Escherichia coli dcrB (Inner membrane lipoprotein DcrB) [P0AEE1]

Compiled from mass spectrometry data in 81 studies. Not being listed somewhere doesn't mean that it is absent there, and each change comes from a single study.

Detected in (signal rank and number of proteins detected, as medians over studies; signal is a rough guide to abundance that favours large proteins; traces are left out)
biofilm — rank 320 of 2100 (2 studies, 240 to 390)
cultured cells (Escherichia coli with Piromyces finnis) — rank 340 of 1600 (1 study)
cultured cells — rank 440 of 1700 (64 studies, middle half 360 to 580)
adhered cells — rank 380 of 1000 (1 study)
cultured cells (Escherichia coli with Escherichia phage hildybeyeler) — rank 650 of 2400 (1 study)
cultured cells (Escherichia coli with Escherichia virus T7) — rank 740 of 2700 (1 study)
cultured cells (Escherichia coli with Eggerthella lenta) — rank 550 of 1300 (1 study)
SNU-C5 cells (Homo sapiens with Escherichia coli) — rank 5400 of 9100 (1 study)

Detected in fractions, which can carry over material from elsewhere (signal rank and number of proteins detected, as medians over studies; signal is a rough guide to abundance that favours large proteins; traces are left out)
cultured cells, biomineralized gold nanoparticles — rank 19 of 230 (1 study)
cultured cells, Tris/Triton X-100-soluble fraction — rank 53 of 820 (1 study)
cultured cells, membrane vesicles, gradient fraction 4 — rank 150 of 2000 (1 study)
cultured cells, membrane vesicles, gradient fraction 5 — rank 160 of 2000 (1 study)
cultured cells, outer membrane vesicles — rank 54 of 210 (1 study)
cultured cells, membrane vesicles, gradient fraction 3 — rank 150 of 1600 (1 study)
cultured cells, membrane vesicles, gradient fraction 6 — rank 180 of 2000 (1 study)
cultured cells, 40S particles — rank 130 of 1000 (1 study)
cultured cells, 50S ribosomal particles — rank 120 of 860 (1 study)
cultured cells, membranes — rank 180 of 1600 (2 studies, 150 to 200)
cultured cells, extracellular vesicles — rank 120 of 660 (2 studies, 64 to 180)
cultured cells, membrane vesicles, gradient fraction 7 — rank 220 of 2000 (1 study)
cultured cells, Tris/SDS-soluble fraction — rank 130 of 650 (1 study)
cultured cells, outer membrane — rank 100 of 400 (1 study)
cultured cells, 20S particles — rank 220 of 1100 (1 study)
cultured cells, insoluble fraction — rank 300 of 2000 (2 studies, 140 to 460)
cultured cells, membrane vesicles, gradient fraction 8 — rank 320 of 2000 (1 study)
cultured cells, 30S ribosomal particles — rank 270 of 1000 (1 study)
cultured cells, soluble high molecular weight fraction — rank 510 of 1800 (1 study)
cultured cells, protein aggregates — rank 670 of 2400 (1 study)

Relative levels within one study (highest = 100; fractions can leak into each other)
fractions of cultured cells: membrane vesicles, gradient fraction 4 100, membrane vesicles, gradient fraction 3 93, membrane vesicles, gradient fraction 5 88, membrane vesicles, gradient fraction 6 77, down to membrane vesicles 39
fractions of cultured cells: Tris/Triton X-100-soluble fraction 100, Tris/SDS-soluble fraction 37, Tris-soluble fraction 1

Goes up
editing-deficient IleRS vs wild-type IleRS, both with clpB deletion and valine added — Escherichia coli K-12 cells — 1.8x (n=4)
editing-deficient IleRS vs wild-type IleRS, both with clpB deletion and norvaline added — Escherichia coli K-12 cells — 1.8x (n=4)
valine added vs no addition, editing-deficient IleRS with clpB deletion — Escherichia coli K-12 cells — 1.5x (n=4)
norvaline added vs no addition, editing-deficient IleRS with clpB deletion — Escherichia coli K-12 cells — 1.6x (n=4); this study has 2 more such comparisons
exponential phase vs lag phase — Escherichia coli K-12 DH5α cells grown in M9LB medium — 1.7x (n=3)
5x rnpA49 amplification vs rnpA49 parent, both at 30 C — Escherichia coli K-12 MG1655 cultures — 1.4x (n=2)
recA deletion vs wild type, both treated with ciprofloxacin — Escherichia coli clinical isolate FI14 cultures in LB medium — 1.7x (n=6)
evolved K4Me1 vs K4e parental strain, during mevalonate production — engineered formatotrophic Escherichia coli K4 strains carrying the mevalonate pathway plasmid — 1.7x (n=4)
evolved K4Me2 vs K4e parental strain, during mevalonate production — engineered formatotrophic Escherichia coli K4 strains carrying the mevalonate pathway plasmid — 2.4x (n=4)
EPEC-0 infection (2 h) vs uninfected — human SNU-C5 colorectal cancer cells — 8.3x (n=2)
EPEC-1 TirAA infection (2 h) vs uninfected — human SNU-C5 colorectal cancer cells — 44x (n=2)

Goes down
90 min outgrowth vs stationary phase (0 min) — Escherichia coli K-12 cells growing in LB — 2.3x (n=2)
early stationary phase vs exponential phase — Escherichia coli K-12 DH5α cells grown in M9LB medium — 1.4x (n=3)
early stationary phase vs exponential phase — OOPS interphase (protein-RNA adducts) from UV-cross-linked Escherichia coli K-12 DH5α cells grown in M9LB medium — 1.7x (n=3)
5x rnpA49 amplification vs rnpA49 parent, both at 40 C — Escherichia coli K-12 MG1655 cultures — 2.3x (n=2)
K4M* strain vs K4e parental strain — engineered formatotrophic Escherichia coli K4 strains — 2.1x (n=3)
evolved K4Me1 vs K4e parental strain — engineered formatotrophic Escherichia coli K4 strains — 1.7x (n=3)

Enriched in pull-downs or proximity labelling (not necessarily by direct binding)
RpoB-SPA pull-down vs untagged K12 mock pull-down — anti-FLAG pull-downs from Escherichia coli K12 lysate with TEV elution — 2x (n=3, technical repeats)
PpiD-SPA pull-down vs control pull-down — anti-FLAG pull-downs of peptidisc-reconstituted membrane proteome from Escherichia coli K-12 cells — quantified only in PpiD bait (n=6)
DXPS-ABP 1 adduct pull-down vs biotin control — pull-downs from Escherichia coli MG1655 lysate with immobilized DXPS-ABP 1 adducts — 3.1x (n=3, technical repeats)

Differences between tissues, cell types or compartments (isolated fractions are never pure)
Tris/Triton X-100-soluble fraction vs Tris-soluble fraction — Escherichia coli K-12 MG1655 cells grown in LB to early stationary phase — 350x higher (n=3)
Tris/SDS-soluble fraction vs Tris-soluble fraction — Escherichia coli K-12 MG1655 cells grown in LB to early stationary phase — 92x higher (n=3)
outer membrane vesicles vs parent whole bacteria — Escherichia coli cultured cells — 9.5x higher (n=3)